Title: SM 40:2;O2

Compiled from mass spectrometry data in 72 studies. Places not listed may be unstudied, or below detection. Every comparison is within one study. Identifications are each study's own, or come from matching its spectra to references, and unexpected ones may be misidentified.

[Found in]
- blood plasma (Homo sapiens) [7 studies]
- liver (Mus musculus) [6 studies]
- blood plasma (Mus musculus) [4 studies]
- blood serum (Homo sapiens) [3 studies]
- blood plasma (Rattus norvegicus) [3 studies]
- subcutaneous adipose tissue (Homo sapiens) [2 studies]
- visceral adipose tissue (Homo sapiens) [2 studies]
- left ventricle (Homo sapiens) [2 studies]
- ear skin (Mus musculus) [2 studies]
- basal ganglia (Mus musculus) [2 studies]
- cerebellum (Mus musculus) [2 studies]
- hippocampus (Mus musculus) [2 studies]
- medulla (Mus musculus) [2 studies]
- midbrain (Mus musculus) [2 studies]
- pons (Mus musculus) [2 studies]
- thalamus (Mus musculus) [2 studies]
- cerebral cortex (Mus musculus) [2 studies]
- blood serum (Mus musculus) [2 studies]
- heart (Mus musculus) [2 studies]
- blood plasma (Bos taurus) [1 study]
- follicular fluid (Bos taurus) [1 study]
- duodenum (Canis lupus familiaris) [1 study]
- ileum (Canis lupus familiaris) [1 study]
- skeletal muscle (Danio rerio) [1 study]
- MDA-MB-468 cells (Homo sapiens) [1 study]
- SKOV3IP1 cells (Homo sapiens) [1 study]
- adipocytes (Homo sapiens) [1 study]
- urine (Homo sapiens) [1 study]
- kidney (Homo sapiens) [1 study]
- K562 cells (Homo sapiens) [1 study]
- tongue (Homo sapiens) [1 study]
- breast milk (Homo sapiens) [1 study]
- liver (Homo sapiens) [1 study]
- 22Rv1 cells (Homo sapiens) [1 study]
- HCT116 cells (Homo sapiens) [1 study]
- superior frontal grey matter (Homo sapiens) [1 study]
- superior frontal white matter (Homo sapiens) [1 study]
- superior parietal grey matter (Homo sapiens) [1 study]
- superior parietal white matter (Homo sapiens) [1 study]
- A375 cells (Homo sapiens) [1 study]
- hippocampus (Homo sapiens) [1 study]
- HCT116 spheroids (Homo sapiens) [1 study]
- HT-29 spheroids (Homo sapiens) [1 study]
- aortic valve (Homo sapiens) [1 study]
- U2OS cells (Homo sapiens) [1 study]
- MIA PaCa-2 cells (Homo sapiens) [1 study]
- frontal cortex (Homo sapiens) [1 study]
- blood (Homo sapiens) [1 study]
- RCC4 cells (Homo sapiens) [1 study]
- adipocyte spheroids (Homo sapiens) [1 study]
- white adipose tissue (Homo sapiens) [1 study]
- A549 cells (Homo sapiens) [1 study]
- leaf (Lactuca sativa) [1 study]
- juvenile whole animal (Metacarcinus magister) [1 study]
- adrenal gland (Mus musculus) [1 study]
- brain (Mus musculus) [1 study]
- brown adipose tissue (Mus musculus) [1 study]
- eye (Mus musculus) [1 study]
- skeletal muscle (Mus musculus) [1 study]
- small intestine (Mus musculus) [1 study]
- testis (Mus musculus) [1 study]
- white adipose tissue (Mus musculus) [1 study]
- gastric antrum (Mus musculus) [1 study]
- gastric corpus (Mus musculus) [1 study]
- hypothalamus (Mus musculus) [1 study]
- olfactory bulb (Mus musculus) [1 study]
- retina (Mus musculus) [1 study]
- lung airways (Mus musculus) [1 study]
- blood serum (Mus musculus with Toxoplasma gondii) [1 study]
- inguinal adipose tissue (Mus musculus) [1 study]
- perigonadal adipose tissue (Mus musculus) [1 study]
- liver tumor (Mus musculus) [1 study]
- CD8+ T cells (Mus musculus) [1 study]
- mPDAC1 cells (Mus musculus) [1 study]
- pancreatic cancer cells (Mus musculus) [1 study]
- feces (Mus musculus) [1 study]
- bone marrow-derived macrophages (Mus musculus) [1 study]
- cultured cells (Mycoplasma mycoides) [1 study]
- blood serum (Rattus norvegicus) [1 study]
- hippocampus (Rattus norvegicus) [1 study]
- gastrocnemius muscle (Rattus norvegicus) [1 study]
- heart (Rattus norvegicus) [1 study]
- kidney (Rattus norvegicus) [1 study]
- lung (Rattus norvegicus) [1 study]
- liver (Rattus norvegicus) [1 study]
- brown adipose tissue (Rattus norvegicus) [1 study]
- white adipose tissue (Rattus norvegicus) [1 study]
- cultured cells (Trypanosoma brucei brucei) [1 study]

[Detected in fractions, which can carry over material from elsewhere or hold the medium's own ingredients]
- blood plasma, HDL (Homo sapiens) [1 study]
- frontal cortex, extracellular vesicles (Homo sapiens) [1 study]
- gastric antrum, isolated glands (Mus musculus) [1 study]
- gastric corpus, isolated glands (Mus musculus) [1 study]
- endothelial cells, extracellular vesicles (Mus musculus) [1 study]
- heart, mitochondria (Mus musculus) [1 study]
- skeletal muscle, mitochondria (Mus musculus) [1 study]

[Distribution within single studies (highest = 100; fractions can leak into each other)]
- Mus musculus: medulla 100, pons 69, thalamus 55, basal ganglia 40, down to hippocampus 24

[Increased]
- fibrotic vs mildly diseased section, in tricuspid aortic valve tissue from female patients with fibro-calcific aortic valve disease: 2.8x (n=6)
- calcific vs mildly diseased section, in tricuspid aortic valve tissue from female patients with fibro-calcific aortic valve disease: 3x (n=6)
- calcific vs mildly diseased section, in tricuspid aortic valve tissue from male patients with fibro-calcific aortic valve disease: 1.9x (n=8)
- calcific vs mildly diseased section, in bicuspid aortic valve tissue from female patients with fibro-calcific aortic valve disease: 2.7x (n=4)
- calcific vs mildly diseased section, in bicuspid aortic valve tissue from male patients with fibro-calcific aortic valve disease: 2.2x (n=4)
- trans-unsaturated vs cis-unsaturated high-fat diet, no myriocin, in plasma of Ldlr-/- mice fed a 60% high-fat diet for 16 weeks: 1.7x (n=5)
- phosphoethanolamine (1 day) vs control medium, in activated OT-I CD8+ T cells from mice expanded in culture: 1.5x (n=5)
- MMV689028 (0.5 µM, 5 h) vs DMSO, in cultured bloodstream-form Trypanosoma brucei brucei strain 427 cells: 2.1x (n=4)
- MMV689029 (0.5 µM, 5 h) vs DMSO, in cultured bloodstream-form Trypanosoma brucei brucei strain 427 cells: 1.5x (n=4)
- 1 µM ARC39 (24 h) vs vehicle (0.1% DMSO), in human H1299 lung cancer cells: 3.4x (n=3)
- outer layer of 3D spheroid vs 2D monolayer, in human HCT 116 colon carcinoma cells: 1.6x (n=4)
- 1000 nM methotrexate (24 h) vs vehicle, in human K562 cells: 1.5x (n=10)
- arginine supplementation (1.149 mM) vs none, in TIFM with lipid-replete serum, in KrasG12D; Trp53-null mouse pancreatic ductal adenocarcinoma cells (mPDAC1) cultured in TIFM supplemented with 1.149 mM arginine vs KrasG12D; Trp53-null mouse pancreatic ductal adenocarcinoma cells (mPDAC1) cultured in TIFM: 1.6x (n=3)

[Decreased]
- high-fat diet vs low-fat control diet, after meal, in blood plasma of rats fed a high-fat diet vs blood plasma of rats fed a low-fat control diet: 1.8x (n=10)
- myriocin vs no myriocin, both on cis-unsaturated high-fat diet, in plasma of Ldlr-/- mice fed a 60% high-fat diet for 16 weeks: 1.6x (n=5)
- myriocin vs no myriocin, both on trans-unsaturated high-fat diet, in plasma of Ldlr-/- mice fed a 60% high-fat diet for 16 weeks: 1.9x (n=5)
- Toxoplasma gondii infection (7 weeks) vs uninfected, in serum of adult male C57BL/6 mice: 1.6x (n=8)
- Toxoplasma gondii infection (9 weeks) vs uninfected, in serum of adult male C57BL/6 mice: 1.5x (n=8)
- Fads2 knockout vs wild type, in liver of 8-10 week old male C57BL/6J mice: 1.9x (n=3)
- PFOA vs vehicle, in liver of female humanized PPARa mice: 2.8x (n=6)
- PFOA vs vehicle, in liver of male humanized PPARa mice: 3.2x (n=5)
- PFOA vs vehicle, in liver of male PPARa-null mice: 4.3x (n=3)
- 8 weeks of endurance training vs sedentary control, in white adipose tissue of adult male F344 rats: 1.5x (n=5)